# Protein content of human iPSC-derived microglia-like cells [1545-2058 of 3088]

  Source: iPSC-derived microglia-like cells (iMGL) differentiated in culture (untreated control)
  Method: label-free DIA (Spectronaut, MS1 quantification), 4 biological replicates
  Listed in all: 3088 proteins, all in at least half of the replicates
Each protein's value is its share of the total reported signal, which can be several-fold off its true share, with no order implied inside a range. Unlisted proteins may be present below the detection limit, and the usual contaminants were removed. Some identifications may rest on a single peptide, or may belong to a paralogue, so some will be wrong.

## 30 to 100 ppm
AAK1 (AP2-associated protein kinase 1); ABCE1 (ATP-binding cassette sub-family E member 1); ABCF1 (ATP-binding cassette sub-family F member 1); ABHD11 (sn-1-specific diacylglycerol lipase ABHD11); ACAP2 (Arf-GAP with coiled-coil, ANK repeat and PH domain-containing protein 2); ACBD3 (Golgi resident protein GCP60); ACOT11 (Acyl-coenzyme A thioesterase 11); ACP5 (Tartrate-resistant acid phosphatase type 5); ACYP2 (Acylphosphatase-2); ADSL (Adenylosuccinate lyase); AGFG1 (Arf-GAP domain and FG repeat-containing protein 1); AGPAT3 (1-acyl-sn-glycerol-3-phosphate acyltransferase gamma); AGTRAP (Type-1 angiotensin II receptor-associated protein); AHSA1 (Activator of 90 kDa heat shock protein ATPase homolog 1); AIF1 (Allograft inflammatory factor 1); AIMP1 (Aminoacyl tRNA synthase complex-interacting multifunctional protein 1); AIMP2 (Aminoacyl tRNA synthase complex-interacting multifunctional protein 2); AIP (AH receptor-interacting protein); ALDH4A1 (Delta-1-pyrroline-5-carboxylate dehydrogenase, mitochondrial); ALDH6A1 (Methylmalonate-semialdehyde/malonate-semialdehyde dehydrogenase [acylating], mitochondrial); ALOX5 (Polyunsaturated fatty acid 5-lipoxygenase); AMDHD2 (N-acetylglucosamine-6-phosphate deacetylase); AP1G2 (AP-1 complex subunit gamma-like 2).
AP2B1 (AP-2 complex subunit beta); APOL2 (Apolipoprotein L2); APPL2 (DCC-interacting protein 13-beta); ARAF (Serine/threonine-protein kinase A-Raf); ARF5 (ADP-ribosylation factor 5); ARG2 (Arginase-2, mitochondrial); ARHGAP17 (Rho GTPase-activating protein 17); ARHGAP40/HS3ST6/HS3ST3B1/… (Rho GTPase-activating protein 40); ARHGAP9 (Rho GTPase-activating protein 9); ARL3 (ADP-ribosylation factor-like protein 3); ATOX1 (Copper transport protein ATOX1); ATP13A1 (Endoplasmic reticulum transmembrane helix translocase); ATP5MK (ATP synthase F(0) complex subunit k, mitochondrial); ATP6V1F (V-type proton ATPase subunit F); AUP1 (Lipid droplet-regulating VLDL assembly factor AUP1); B4GALT1 (Beta-1,4-galactosyltransferase 1); BABAM2 (BRISC and BRCA1-A complex member 2); BAK1 (Bcl-2 homologous antagonist/killer); BCAT2 (Branched-chain-amino-acid aminotransferase, mitochondrial); BCKDHA (2-oxoisovalerate dehydrogenase subunit alpha, mitochondrial); BCKDHB (2-oxoisovalerate dehydrogenase subunit beta, mitochondrial); BDH1 (D-beta-hydroxybutyrate dehydrogenase, mitochondrial); BLOC1S1 (Biogenesis of lysosome-related organelles complex 1 subunit 1).
BORCS6 (BLOC-1-related complex subunit 6); BZW2 (eIF5-mimic protein 1); C11orf54 (Ester hydrolase C11orf54); C1QA (Complement C1q subcomponent subunit A); C1QC (Complement C1q subcomponent subunit C); CACHD1 (VWFA and cache domain-containing protein 1); CAD (Multifunctional protein CAD); CASP4 (Caspase-4); CASP8 (Caspase-8); CAT (Catalase); CCAR1 (Cell division cycle and apoptosis regulator protein 1); CCAR2 (Cell cycle and apoptosis regulator protein 2); CCRL2 (C-C chemokine receptor-like 2); CD180 (CD180 antigen); CD2AP (CD2-associated protein); CD36 (Platelet glycoprotein 4); CD40 (Tumor necrosis factor receptor superfamily member 5); CD81 (CD81 antigen); CD82 (CD82 antigen); CD9 (CD9 antigen); CDK5RAP3 (CDK5 regulatory subunit-associated protein 3); CDV3 (Protein CDV3 homolog); CELF2 (CUGBP Elav-like family member 2).
CHID1 (Chitinase domain-containing protein 1); CHM (Rab proteins geranylgeranyltransferase component A 1); CHMP3 (Charged multivesicular body protein 3); CHMP4B (Charged multivesicular body protein 4b); CIAPIN1 (Anamorsin); CISD1 (CDGSH iron-sulfur domain-containing protein 1); CKAP4 (Cytoskeleton-associated protein 4); CLCN7 (H(+)/Cl(-) exchange transporter 7); CLPTM1 (Putative lipid scramblase CLPTM1); CNPY2 (Protein canopy homolog 2); COA3 (Cytochrome c oxidase assembly factor 3 homolog, mitochondrial); COG5 (Conserved oligomeric Golgi complex subunit 5); COMMD1 (COMM domain-containing protein 1); COMMD10 (COMM domain-containing protein 10); COMMD7 (COMM domain-containing protein 7); COMMD8 (COMM domain-containing protein 8); COMMD9 (COMM domain-containing protein 9); COPS2 (COP9 signalosome complex subunit 2); COPS4 (COP9 signalosome complex subunit 4); COPS5 (COP9 signalosome complex subunit 5); COPS6 (COP9 signalosome complex subunit 6); COQ5 (2-methoxy-6-polyprenyl-1,4-benzoquinol methylase, mitochondrial); COX15 (Heme A synthase COX15).
CPSF7 (Cleavage and polyadenylation specificity factor subunit 7); CRLF3 (Cytokine receptor-like factor 3); CRYZ (Quinone oxidoreductase); CSDE1 (Cold shock domain-containing protein E1); CSNK2A1 (Casein kinase II subunit alpha); CSNK2A2 (Casein kinase II subunit alpha'); CSNK2B (Casein kinase II subunit beta); CTNNBL1 (Beta-catenin-like protein 1); CTPS1 (CTP synthase 1); CUL4B (Cullin-4B); CUL5 (Cullin-5); CYB561D2 (Transmembrane reductase CYB561D2); CYB5B (Cytochrome b5 type B); CYBRD1 (Plasma membrane ascorbate-dependent reductase CYBRD1); CYP1B1 (Cytochrome P450 1B1); CZIB (CXXC motif containing zinc binding protein); DARS2 (Aspartate--tRNA ligase, mitochondrial); DAZAP1 (DAZ-associated protein 1); DBR1 (Lariat debranching enzyme); DCK (Deoxycytidine kinase); DDX6 (Probable ATP-dependent RNA helicase DDX6); DENND3 (DENN domain-containing protein 3); DERL2 (Derlin-2).
DNAJC5 (DnaJ homolog subfamily C member 5); DNPH1 (5-hydroxymethyl-dUMP N-hydrolase); DOCK11 (Dedicator of cytokinesis protein 11); DOK2 (Docking protein 2); DPP9 (Dipeptidyl peptidase 9); DTX3L (E3 ubiquitin-protein ligase DTX3L); DUSP3 (Dual specificity protein phosphatase 3); DYNC1I2 (Cytoplasmic dynein 1 intermediate chain 2); DYNC1LI2 (Cytoplasmic dynein 1 light intermediate chain 2); DYNLL1 (Dynein light chain 1, cytoplasmic); ECI1 (Enoyl-CoA delta isomerase 1, mitochondrial); ECI2 (Enoyl-CoA delta isomerase 2); EDF1 (Endothelial differentiation-related factor 1); EIF1 (Eukaryotic translation initiation factor 1); EIF2AK2 (Interferon-induced, double-stranded RNA-activated protein kinase); EIF3G (Eukaryotic translation initiation factor 3 subunit G); EIF3H (Eukaryotic translation initiation factor 3 subunit H); EIF3M (Eukaryotic translation initiation factor 3 subunit M); EIF4B (Eukaryotic translation initiation factor 4B); EIF4G2 (Eukaryotic translation initiation factor 4 gamma 2); EIF4H (Eukaryotic translation initiation factor 4H); EIF5B (Eukaryotic translation initiation factor 5B); EMC2 (ER membrane protein complex subunit 2).
EML2 (Echinoderm microtubule-associated protein-like 2); ENO2 (Gamma-enolase); ERBIN (Erbin); ESYT1 (Extended synaptotagmin-1); EVI2B (Protein EVI2B); EWSR1 (RNA-binding protein EWS); EXOC2 (Exocyst complex component 2); EXOC3 (Exocyst complex component 3); EXOC7 (Exocyst complex component 7); F11R (Junctional adhesion molecule A); FABP5P3 (Putative fatty acid-binding protein 5-like protein 3); FAHD1 (Oxaloacetate tautomerase FAHD1, mitochondrial); FAHD2A (Oxaloacetate tautomerase FAHD2A, mitochondrial); FAM98B (Protein FAM98B); FARSB (Phenylalanine--tRNA ligase beta subunit); FAU (Ubiquitin-like FUBI-ribosomal protein eS30 fusion protein); FCGR2A/FCGR2C (Low affinity immunoglobulin gamma Fc region receptor II-a); FCHO2 (F-BAR domain only protein 2); FEN1 (Flap endonuclease 1); FKBP5 (Peptidyl-prolyl cis-trans isomerase FKBP5); FNBP1 (Formin-binding protein 1); FNTA (Protein farnesyltransferase/geranylgeranyltransferase type-1 subunit alpha); FPR1 (fMet-Leu-Phe receptor).
FUS (RNA-binding protein FUS); G3BP1 (Ras GTPase-activating protein-binding protein 1); GALK2 (N-acetylgalactosamine kinase); GAS7 (Growth arrest-specific protein 7); GCN1 (Stalled ribosome sensor GCN1); GFPT1 (Glutamine--fructose-6-phosphate aminotransferase [isomerizing] 1); GGA2 (ADP-ribosylation factor-binding protein GGA2); GHDC (GH3 domain-containing protein); GHITM (Growth hormone-inducible transmembrane protein); GIMAP5 (GTPase IMAP family member 5); GLS (Glutaminase kidney isoform, mitochondrial); GNG12 (Guanine nucleotide-binding protein G(I)/G(S)/G(O) subunit gamma-12); GPD1L (Glycerol-3-phosphate dehydrogenase 1-like protein); GPR137B (Integral membrane protein GPR137B); GPR34 (Probable G-protein coupled receptor 34); GPR84 (G-protein coupled receptor 84); GPS1 (COP9 signalosome complex subunit 1); GRK2 (Beta-adrenergic receptor kinase 1); GRN (Progranulin); GSDMD (Gasdermin-D); GSTT1 (Glutathione S-transferase theta-1); HDHD5 (Haloacid dehalogenase-like hydrolase domain-containing 5); HEBP2 (Heme-binding protein 2).
HIBCH (3-hydroxyisobutyryl-CoA hydrolase, mitochondrial); HK2 (Hexokinase-2); HLA-C (HLA class I histocompatibility antigen, C alpha chain); HMGB2 (High mobility group protein B2); HMGB3 (High mobility group protein B3); HNRNPAB (Heterogeneous nuclear ribonucleoprotein A/B); HNRNPH3 (Heterogeneous nuclear ribonucleoprotein H3); HSDL1 (Inactive hydroxysteroid dehydrogenase-like protein 1); HSDL2 (Hydroxysteroid dehydrogenase-like protein 2); IARS1 (Isoleucine--tRNA ligase, cytoplasmic); IDE (Insulin-degrading enzyme); IDH3B (Isocitrate dehydrogenase [NAD] subunit beta, mitochondrial); IDH3G (Isocitrate dehydrogenase [NAD] subunit gamma, mitochondrial); IDI1 (Isopentenyl-diphosphate Delta-isomerase 1); IFI35 (Interferon-induced 35 kDa protein); IFIT3 (Interferon-induced protein with tetratricopeptide repeats 3); IGF2BP3 (Insulin-like growth factor 2 mRNA-binding protein 3); IGF2R (Cation-independent mannose-6-phosphate receptor); IKBKB (Inhibitor of nuclear factor kappa-B kinase subunit beta); IL16 (Pro-interleukin-16); IMPDH1 (Inosine-5'-monophosphate dehydrogenase 1); IMPDH2 (Inosine-5'-monophosphate dehydrogenase 2); ISOC2 (Isochorismatase domain-containing protein 2).
ITGAL (Integrin alpha-L); ITPA (Inosine triphosphate pyrophosphatase); KCNAB2 (Voltage-gated potassium channel subunit beta-2); KHDRBS1 (KH domain-containing, RNA-binding, signal transduction-associated protein 1); KMO (Kynurenine 3-monooxygenase); KPNA4 (Importin subunit alpha-3); KRAS (GTPase KRas); KRT18 (Keratin, type I cytoskeletal 18); KRT8 (Keratin, type II cytoskeletal 8); LACC1 (Purine nucleoside phosphorylase LACC1); LANCL1 (Glutathione S-transferase LANCL1); LARP4B (La-related protein 4B); LCLAT1 (Lysocardiolipin acyltransferase 1); LDAH (Lipid droplet-associated hydrolase); LIMD2 (LIM domain-containing protein 2); LMBRD1 (Lysosomal cobalamin transport escort protein LMBD1); LNPK (Endoplasmic reticulum junction formation protein lunapark); LPCAT3 (Lysophospholipid acyltransferase 5); LRRC57 (Leucine-rich repeat-containing protein 57); LRSAM1 (E3 ubiquitin-protein ligase LRSAM1); LSM6 (U6 snRNA-associated Sm-like protein LSm6); LYRM4 (LYR motif-containing protein 4); LYZ (Lysozyme C).
LZIC (Protein LZIC); MACF1 (Microtubule-actin cross-linking factor 1, isoforms 1/2/3/4/5); MAGED2 (Melanoma-associated antigen D2); MAGOH/MAGOHB (Protein mago nashi homolog); MAP4K4 (Mitogen-activated protein kinase kinase kinase kinase 4); MAPRE2 (Microtubule-associated protein RP/EB family member 2); MARCHF5 (E3 ubiquitin-protein ligase MARCHF5); MAVS (Mitochondrial antiviral-signaling protein); MBNL2/MBNL1 (Muscleblind-like protein 2); MGAT1 (Alpha-1,3-mannosyl-glycoprotein 2-beta-N-acetylglucosaminyltransferase); MGST2 (Microsomal glutathione S-transferase 2); MICAL1 ([F-actin]-monooxygenase MICAL1); MINK1 (Misshapen-like kinase 1); MLKL (Mixed lineage kinase domain-like protein); MMP9 (Matrix metalloproteinase-9); MMUT (Methylmalonyl-CoA mutase, mitochondrial); MNDA (Myeloid cell nuclear differentiation antigen); MOB3A (MOB kinase activator 3A); MPC2 (Mitochondrial pyruvate carrier 2); MPP1 (55 kDa erythrocyte membrane protein); MPST (3-mercaptopyruvate sulfurtransferase); MRE11 (Double-strand break repair protein MRE11); MRPL19 (Large ribosomal subunit protein bL19m).
MRPL21 (Large ribosomal subunit protein bL21m); MRPL24 (Large ribosomal subunit protein uL24m); MRPL3 (Large ribosomal subunit protein uL3m); MRPS14 (Small ribosomal subunit protein uS14m); MRPS34 (Small ribosomal subunit protein mS34); MTDH (Protein LYRIC); MTX1 (Metaxin-1); MTX2 (Metaxin-2); MVD (Diphosphomevalonate decarboxylase); NAA15 (N-alpha-acetyltransferase 15, NatA auxiliary subunit); NCBP1 (Nuclear cap-binding protein subunit 1); NDRG3 (Protein NDRG3); NDUFA12 (NADH dehydrogenase [ubiquinone] 1 alpha subcomplex subunit 12); NDUFA4 (Cytochrome c oxidase subunit NDUFA4); NDUFB8 (NADH dehydrogenase [ubiquinone] 1 beta subcomplex subunit 8, mitochondrial); NDUFS5 (NADH dehydrogenase [ubiquinone] iron-sulfur protein 5); NDUFS8 (NADH dehydrogenase [ubiquinone] iron-sulfur protein 8, mitochondrial); NEU1 (Sialidase-1); NFATC2 (Nuclear factor of activated T-cells, cytoplasmic 2); NHERF1 (Na(+)/H(+) exchange regulatory cofactor NHE-RF1); NHLRC3 (NHL repeat-containing protein 3); NINJ1 (Ninjurin-1); NIPSNAP1 (Protein NipSnap homolog 1).
NLRC4 (NLR family CARD domain-containing protein 4); NMI (N-myc-interactor); NMT1 (Glycylpeptide N-tetradecanoyltransferase 1); NOMO3/NOMO1/NOMO2 (BOS complex subunit NOMO3); NQO2 (Ribosyldihydronicotinamide dehydrogenase [quinone]); NRBP1 (Nuclear receptor-binding protein); NRDC (Nardilysin); NRP1 (Neuropilin-1); NRP2 (Neuropilin-2); NT5C2 (Cytosolic purine 5'-nucleotidase); NT5DC2 (5'-nucleotidase domain-containing protein 2); NTAN1 (Protein N-terminal asparagine amidohydrolase); NUCB1 (Nucleobindin-1); NUDT14 (Uridine diphosphate glucose pyrophosphatase NUDT14); NUDT16 (U8 snoRNA-decapping enzyme); NUP155 (Nuclear pore complex protein Nup155); NUP205 (Nuclear pore complex protein Nup205); NUP210 (Nuclear pore membrane glycoprotein 210); NUP54 (Nucleoporin p54); OAS3 (2'-5'-oligoadenylate synthase 3); OGT (UDP-N-acetylglucosamine--peptide N-acetylglucosaminyltransferase 110 kDa subunit); OPA3 (Optic atrophy 3 protein); ORMDL2/ORMDL3/ORMDL1 (ORM1-like protein 2).
OSBPL9 (Oxysterol-binding protein-related protein 9); OTULINL (Inactive ubiquitin thioesterase OTULINL); OVCA2 (Esterase OVCA2); P4HA1 (Prolyl 4-hydroxylase subunit alpha-1); PABPN1 (Polyadenylate-binding protein 2); PAFAH1B2 (Platelet-activating factor acetylhydrolase IB subunit alpha2); PAPSS2 (Bifunctional 3'-phosphoadenosine 5'-phosphosulfate synthase 2); PARP1 (Poly [ADP-ribose] polymerase 1); PARP12 (Protein mono-ADP-ribosyltransferase PARP12); PARP9 (Protein mono-ADP-ribosyltransferase PARP9); PBDC1 (Protein PBDC1); PCCA (Propionyl-CoA carboxylase alpha chain, mitochondrial); PCCB (Propionyl-CoA carboxylase beta chain, mitochondrial); PCNA (Proliferating cell nuclear antigen); PCYT1A (Choline-phosphate cytidylyltransferase A); PDAP1 (28 kDa heat- and acid-stable phosphoprotein); PDP1 ([Pyruvate dehydrogenase [acetyl-transferring]]-phosphatase 1, mitochondrial); PDXDC1 (Pyridoxal-dependent decarboxylase domain-containing protein 1); PEF1 (Peflin); PFKFB2 (6-phosphofructo-2-kinase/fructose-2,6-bisphosphatase 2); PFKM (ATP-dependent 6-phosphofructokinase, muscle type); PHPT1 (14 kDa phosphohistidine phosphatase); PIK3R4 (Phosphoinositide 3-kinase regulatory subunit 4).
PIR (Pirin); PITRM1 (Presequence protease, mitochondrial); PLAA (Phospholipase A-2-activating protein); PMPCA (Mitochondrial-processing peptidase subunit alpha); PMPCB (Mitochondrial-processing peptidase subunit beta); PPIH (Peptidyl-prolyl cis-trans isomerase H); PPIL1 (Peptidyl-prolyl cis-trans isomerase-like 1); PPM1A (Protein phosphatase 1A); PPM1B (Protein phosphatase 1B); PPM1F (Protein phosphatase 1F); PPP1CC (Serine/threonine-protein phosphatase PP1-gamma catalytic subunit); PPP1R18 (Phostensin); PRAF2 (PRA1 family protein 2); PREB (Guanine nucleotide-exchange factor SEC12); PREX1 (Phosphatidylinositol 3,4,5-trisphosphate-dependent Rac exchanger 1 protein); PRKAG1 (5'-AMP-activated protein kinase subunit gamma-1); PRKCB (Protein kinase C beta type); PRPF19 (Pre-mRNA-processing factor 19); PRPF8 (Pre-mRNA-processing-splicing factor 8); PSMD9 (26S proteasome non-ATPase regulatory subunit 9); PSMF1 (Proteasome inhibitor PI31 subunit); PSPC1 (Paraspeckle component 1); PSPH (Phosphoserine phosphatase).
PTGES2 (Prostaglandin E synthase 2); PTMS (Parathymosin); PTPA (Serine/threonine-protein phosphatase 2A activator); PTPN11 (Tyrosine-protein phosphatase non-receptor type 11); PTRHD1 (Putative peptidyl-tRNA hydrolase PTRHD1); PUDP (Pseudouridine-5'-phosphatase); PUF60 (Poly(U)-binding-splicing factor PUF60); RAB21 (Ras-related protein Rab-21); RAB24 (Ras-related protein Rab-24); RAB29 (Ras-related protein Rab-7L1); RAB34 (Ras-related protein Rab-34); RAB42 (Ras-related protein Rab-42); RAB4B (Ras-related protein Rab-4B); RAB5B (Ras-related protein Rab-5B); RAB5C (Ras-related protein Rab-5C); RAB8B (Ras-related protein Rab-8B); RABGGTB (Geranylgeranyl transferase type-2 subunit beta); RABIF (Guanine nucleotide exchange factor MSS4); RABL3 (Rab-like protein 3); RANGAP1 (Ran GTPase-activating protein 1); RAP1GDS1 (Rap1 GTPase-GDP dissociation stimulator 1); RAP2A (Ras-related protein Rap-2a); RAP2C (Ras-related protein Rap-2c).
RASA3 (Ras GTPase-activating protein 3); RASL12 (Ras-like protein family member 12); RASSF2 (Ras association domain-containing protein 2); RBM14 (RNA-binding protein 14); RBM25 (RNA-binding protein 25); RBP7 (Retinoid-binding protein 7); RCN1 (Reticulocalbin-1); RIC8A (Chaperone Ric-8A); RIDA (2-iminobutanoate/2-iminopropanoate deaminase); RNMT (mRNA cap guanine-N(7) methyltransferase); ROCK2 (Rho-associated protein kinase 2); RPA1 (Replication protein A 70 kDa DNA-binding subunit); RPA2 (Replication protein A 32 kDa subunit); RPL28 (Large ribosomal subunit protein eL28); RPL30 (Large ribosomal subunit protein eL30); RPL38 (Large ribosomal subunit protein eL38); RPS23 (Small ribosomal subunit protein uS12); RPS27 (Small ribosomal subunit protein eS27); RPS29 (Small ribosomal subunit protein uS14); RPS6KA1 (Ribosomal protein S6 kinase alpha-1); RRM2B (Ribonucleoside-diphosphate reductase subunit M2 B); RTRAF (RNA transcription, translation and transport factor protein); RUFY1 (RUN and FYVE domain-containing protein 1).
RUVBL1 (RuvB-like 1); RUVBL2 (RuvB-like 2); S100B (Protein S100-B); SAFB2 (Scaffold attachment factor B2); SARNP (SAP domain-containing ribonucleoprotein); SDF2L1 (Stromal cell-derived factor 2-like protein 1); SDHD (Succinate dehydrogenase [ubiquinone] cytochrome b small subunit, mitochondrial); SEC13 (Protein SEC13 homolog); SEC23A (Protein transport protein Sec23A); SEC23B (Protein transport protein Sec23B); SEC61B (Protein transport protein Sec61 subunit beta); SEC62 (Translocation protein SEC62); SELENOT (Thioredoxin reductase-like selenoprotein T); SEPHS1 (Selenide, water dikinase 1); SF3A1 (Splicing factor 3A subunit 1); SF3A3 (Splicing factor 3A subunit 3); SF3B2 (Splicing factor 3B subunit 2); SH3GLB1 (Endophilin-B1); SIAE (Sialate O-acetylesterase); SIGLEC1 (Sialoadhesin); SIGLEC10 (Sialic acid-binding Ig-like lectin 10); SIRT2 (NAD-dependent protein deacetylase sirtuin-2); SLC25A10 (Mitochondrial dicarboxylate carrier).
SLC25A12 (Electrogenic aspartate/glutamate antiporter SLC25A12, mitochondrial); SLC25A20 (Mitochondrial carnitine/acylcarnitine carrier protein); SLC67A1 (Solute carrier family 67 member A1); SLC9A6 (Sodium/hydrogen exchanger 6); SLCO2B1 (Solute carrier organic anion transporter family member 2B1); SLIRP (SRA stem-loop-interacting RNA-binding protein, mitochondrial); SLK (STE20-like serine/threonine-protein kinase); SMAP2 (Stromal membrane-associated protein 2); SNAPIN (SNARE-associated protein Snapin); SNCA (Alpha-synuclein); SNF8 (Vacuolar-sorting protein SNF8); SNRNP200 (U5 small nuclear ribonucleoprotein 200 kDa helicase); SNRPA1 (U2 small nuclear ribonucleoprotein A'); SPCS2 (Signal peptidase complex subunit 2); SQSTM1 (Sequestosome-1); SRI (Sorcin); SRM (Spermidine synthase); SRPRB (Signal recognition particle receptor subunit beta); SRSF10 (Serine/arginine-rich splicing factor 10); SRSF11 (Serine/arginine-rich splicing factor 11); SRSF5 (Serine/arginine-rich splicing factor 5); STAMBP (STAM-binding protein); STIM1 (Stromal interaction molecule 1).
STRAP (Serine-threonine kinase receptor-associated protein); STUB1 (E3 ubiquitin-protein ligase CHIP); STX3 (Syntaxin-3); STX4 (Syntaxin-4); STX7 (Syntaxin-7); STX8 (Syntaxin-8); SUMF2 (Inactive C-alpha-formylglycine-generating enzyme 2); SYNJ2BP (Synaptojanin-2-binding protein); TANGO2 (Transport and Golgi organization protein 2 homolog); TAOK3 (Serine/threonine-protein kinase TAO3); TAPBP (Tapasin); TARDBP (TAR DNA-binding protein 43); TBC1D13 (TBC1 domain family member 13); TBC1D9B (TBC1 domain family member 9B); TES (Testin); TEX264 (Testis-expressed protein 264); TFRC (Transferrin receptor protein 1); TGFBI (Transforming growth factor-beta-induced protein ig-h3); THEM6 (Protein THEM6); THYN1 (Thymocyte nuclear protein 1); TIA1/TIAL1 (Cytotoxic granule associated RNA binding protein TIA1); TIMM21 (Mitochondrial import inner membrane translocase subunit Tim21); TIMM44 (Mitochondrial import inner membrane translocase subunit TIM44).
TIMP1 (Metalloproteinase inhibitor 1); TIPRL (TIP41-like protein); TM7SF2 (Delta(14)-sterol reductase TM7SF2); TM9SF4 (Transmembrane 9 superfamily member 4); TMCO1 (Calcium load-activated calcium channel); TMED2 (Transmembrane emp24 domain-containing protein 2); TMED5 (Transmembrane emp24 domain-containing protein 5); TMEM106B (Transmembrane protein 106B); TMEM11 (Transmembrane protein 11, mitochondrial); TMEM126A (Transmembrane protein 126A); TMEM63A (Mechanosensitive cation channel TMEM63A); TMEM65 (Transmembrane protein 65); TMOD3 (Tropomodulin-3); TNS3 (Tensin-3); TOMM34 (Mitochondrial import receptor subunit TOM34); TOR1AIP2 (Torsin-1A-interacting protein 2); TPK1 (Thiamine pyrophosphokinase 1); TPM1 (Tropomyosin alpha-1 chain); TPR (Nucleoprotein TPR); TPRKB (EKC/KEOPS complex subunit TPRKB); TRA2A (Transformer-2 protein homolog alpha); TRAP1 (Heat shock protein 75 kDa, mitochondrial); TRAPPC4 (Trafficking protein particle complex subunit 4).
TRAPPC5 (Trafficking protein particle complex subunit 5); TRIM28 (Transcription intermediary factor 1-beta); TSG101 (Tumor susceptibility gene 101 protein); TSNAX (Translin-associated protein X); TSPAN15 (Tetraspanin-15); TUBA1C (Tubulin alpha-1C chain); TUBA4A (Tubulin alpha-4A chain); TUBG1 (Tubulin gamma-1 chain); UBA7 (Ubiquitin-like modifier-activating enzyme 7); UBLCP1 (Ubiquitin-like domain-containing CTD phosphatase 1); UBR4 (E3 ubiquitin-protein ligase UBR4); UFM1 (Ubiquitin-fold modifier 1); UMPS (Uridine 5'-monophosphate synthase); UNC45A (Protein unc-45 homolog A); UROD (Uroporphyrinogen decarboxylase); VAMP7 (Vesicle-associated membrane protein 7); VMP1 (Vacuole membrane protein 1); VPS25 (Vacuolar protein-sorting-associated protein 25); VPS26B (Vacuolar protein sorting-associated protein 26B); VPS26C (Vacuolar protein sorting-associated protein 26C); VPS36 (Vacuolar protein-sorting-associated protein 36); VWA5A (von Willebrand factor A domain-containing protein 5A); WARS1 (Tryptophan--tRNA ligase, cytoplasmic).
WASH3P/WASH2P (Putative WAS protein family homolog 3); WASHC2C (WASH complex subunit 2C); WDFY1 (WD repeat and FYVE domain-containing protein 1); WDFY4 (WD repeat- and FYVE domain-containing protein 4); WDR44 (WD repeat-containing protein 44); WDR7 (WD repeat-containing protein 7); YARS2 (Tyrosine--tRNA ligase, mitochondrial); YKT6 (Synaptobrevin homolog YKT6).